# HexCer 25:1;O

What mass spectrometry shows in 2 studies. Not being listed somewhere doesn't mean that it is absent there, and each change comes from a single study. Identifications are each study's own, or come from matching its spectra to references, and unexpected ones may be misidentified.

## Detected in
epididymal adipose tissue (Mus musculus) [1 study]
cerebral cortex (Mus musculus) [1 study]
liver (Mus musculus) [1 study]
skeletal muscle (Mus musculus) [1 study]

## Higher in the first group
aged (112 weeks) vs young (8 weeks) — cerebral cortex of male C57BL/6J mice — 3.3-fold (n=5)